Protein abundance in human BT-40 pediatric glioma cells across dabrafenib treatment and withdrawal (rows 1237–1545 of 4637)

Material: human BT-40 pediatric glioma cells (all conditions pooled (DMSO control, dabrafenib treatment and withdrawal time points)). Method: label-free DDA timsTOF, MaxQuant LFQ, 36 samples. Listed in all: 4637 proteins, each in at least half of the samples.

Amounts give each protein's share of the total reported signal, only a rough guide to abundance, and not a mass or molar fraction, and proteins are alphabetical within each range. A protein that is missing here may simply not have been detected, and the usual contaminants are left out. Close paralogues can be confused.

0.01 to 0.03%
  AASDHPPT
  ABCF1
  ABI1
  ACBD3
  ACP1
  ACTR1B
  ADAMTSL1
  ADGRL4
  ADK
  AGK
  AGPS
  AIP
  AK3
  ALDH1B1
  AMPD2
  AP3B1
  AP3S1
  API5
  ARIH2
  ARPC4
  ARPC5L
  ATAD3B
  ATP1B3
  ATP5F1D
  ATP5MJ
  BACC1
  BAZ1B
  BCAM
  BCAP29
  BCAS2
  BET1
  BLVRA
  BPGM
  BRIX1
  BTF3L4
  CACNA2D1
  CAPG
  CASP3
  CAT
  CCAR1
  CCDC124
  CCDC86
  CD99
  CDCP1
  CDK5RAP3
  CHD4
  CHMP4B
  CHMP5
  CIRBP
  CLINT1
  CMAS
  CMPK2
  COLGALT1
  COPS5
  COPS7B
  COPZ1
  COX6C
  CPNE1
  CSRP2
  CTBP1
  CTNND1
  CTPS1
  DCPS
  DCTD
  DDAH1
  DLAT
  DNAJA2
  DNAJB1
  DNAJC13
  DPP7
  DTYMK
  DUSP23
  DUT
  EDC4
  EIF2B3
  EIF4A2
  EIF4B
  ELOC
  ENO2
  ENSA
  EPB41L2
  ETF1
  FAM3C
  FAM98B
  FERMT2
  FHL2
  FIS1
  FKBP5
  FKBP8
  FNDC3B
  FXR1
  GALNT2
  GBP1
  GFPT1
  GFUS
  GLDC
  GMPPB
  GNL1
  GNPDA1
  GPS1
  GRN
  GRPEL1
  GSK3B
  GSPT2
  GTF2F2
  GTF2I
  HACD3
  HCFC1
  HDAC1
  HDGFL3
  HEBP1
  HGS
  HK2
  HM13
  HMGCS1
  HMOX1
  HNRNPLL
  HSD17B12
  IFI44
  IFIT2
  IFIT5
  IFT74
  IGFBP6
  IRF2BPL
  ISYNA1
  ITGAV
  ITPA
  ITPR1
  KLC1
  KRT19
  KYAT3
  LAMP2
  LARP1
  LDLR
  LETM1
  LGMN
  LTBP1
  LTBP4
  LUC7L3
  LYPLA1
  MAPK1
  MCM3
  MCM5
  MCM6
  ME2
  MLEC
  MOB1A/MOB1B
  MRC2
  MRI1
  MRPL4
  MRPS17
  MSRA
  MT-ATP8
  MTX1
  MX2
  MYO9B
  NAE1
  NANS
  NAPA
  NAT10
  NDUFA12
  NDUFS4
  NDUFV1
  NFIC
  NFKB2
  NMT1
  NOMO2/NOMO3
  NPLOC4
  NPM3
  NSUN2
  NT5C2
  NTMT1
  NUDCD2
  NUP153
  NUP155
  NUP35
  NUP54
  NUP58
  OPA1
  OSBP
  PABPN1
  PAPSS1
  PCBD1
  PCK2
  PDE4DIP
  PDHA1
  PDXK
  PEA15
  PEPD
  PFAS
  PFDN2
  PFDN6
  PHF5A
  PHF6
  PNPT1
  POLR2B
  POR
  PPIL1
  PPME1
  PPP1R7
  PRKAA1
  PRKAR2A
  PRKRA
  PROCR
  PRPS1
  PSMB6
  PSMB7
  PSMD9
  PSME4
  PTK2
  PTPA
  PTTG1IP
  QKI
  RAB21
  RAB35
  RAE1
  RALA
  RANBP3
  RANGAP1
  RAVER1
  RBM12
  REEP5
  RFTN1
  RHOG
  RIC8A
  RRM1
  RSL1D1
  SAE1
  SAMD9
  SEC13
  SEC23IP
  SEC24D
  SEC61B
  SEPHS1
  SGPL1
  SH3BP4
  SH3KBP1
  SKP1
  SLC25A12
  SLC25A3
  SLC2A1
  SLIRP
  SMC1A
  SMC3
  SMU1
  SNRNP200
  SNRNP40
  SNRPA
  SNRPF
  SNX1
  SRA1
  SRP68
  SRPRA
  SRSF4
  SRSF6
  SRSF9
  STAM2
  STX12
  SUCLA2
  SYNPO
  SYPL1
  TAP1
  TBCB
  TBL2
  TCEA1
  TCERG1
  TFG
  TGFB1I1
  THOP1
  TMED1
  TMED7
  TMEM109
  TMOD3
  TOMM40
  TOR1AIP2
  TP53BP1
  TPP2
  TRIP10
  TRMT1L
  TSFM
  TSPAN6
  TTLL12
  TXN2
  U2SURP
  UBA2
  UBE2H
  UBE2K
  UBE2M
  UBE3A
  UBQLN1
  UBQLN2
  USP47
  VAC14
  VPS29
  VPS4A
  WDR12
  WDR18
  WDR45
  WNT5A
  XPOT
  YARS2
  YKT6
  YLPM1
  YTHDF2
  ZC3H18
  ZC3HAV1
  ZFR
  ZPR1
  ZRANB2